Title: Sus scrofa Mitogen-activated protein kinase (MAPK3) [A0A5G2QKL2]

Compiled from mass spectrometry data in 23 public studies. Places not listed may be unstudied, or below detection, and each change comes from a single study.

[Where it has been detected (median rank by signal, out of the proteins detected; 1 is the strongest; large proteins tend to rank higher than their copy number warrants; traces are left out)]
* caudate nucleus — rank 240 of 5100 (1 study)
* cerebral cortex — rank 280 of 4600 (1 study)
* stomach fundus — rank 340 of 2400 (1 study)
* lung — rank 490 of 4200 (2 studies, 340 to 630)
* lung — rank 520 of 4600 (1 study)
* jejunum — rank 510 of 3500 (1 study)
* cecum — rank 550 of 3500 (1 study)
* pituitary gland — rank 840 of 6400 (1 study)
* proximal colon — rank 640 of 3500 (1 study)
* stomach pylorus — rank 630 of 3000 (1 study)
* lung lower lobe — rank 670 of 3200 (1 study)
* duodenum — rank 770 of 3500 (1 study)
* pancreatic ductal organoids — rank 1200 of 8300 (1 study)
* lung upper lobe — rank 720 of 2900 (1 study)
* pancreas — rank 1100 of 6500 (2 studies, 990 to 1200)
* heart left ventricle — rank 850 of 3500 (1 study)
* small intestine submucosa — rank 530 of 1300 (1 study)
* longissimus dorsi muscle — rank 1100 of 5100 (1 study)
* endometrium — rank 1200 of 5100 (1 study)
* distal colon — rank 980 of 3200 (1 study)
* artery — rank 810 of 2100 (1 study)
* ileum — rank 1100 of 3300 (1 study)
* airway leukocytes — rank 1200 of 2400 (1 study)
* liver — rank 1800 of 5600 (1 study)
* jejunum — rank 870 of 1300 (1 study)
* skeletal muscle — rank 1300 of 3000 (1 study)
* heart — rank 1200 of 2400 (1 study)
* right atrium — rank 1800 of 5200 (1 study)
* peripheral blood mononuclear cells — rank 1400 of 2800 (1 study)
* left atrium — rank 1900 of 5200 (1 study)
* breast — rank 1300 of 2200 (1 study)
* anterior pituitary cells — rank 2300 of 6400 (1 study)
* left ventricle — rank 2000 of 5000 (1 study)
* right ventricle — rank 2100 of 5000 (1 study)
* kidney — rank 2100 of 3300 (1 study)

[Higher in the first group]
* 6 months vs 0 months old, small-body Lijiang pigs — longissimus dorsi muscle of small-body Lijiang pigs — 1.6× (n=3)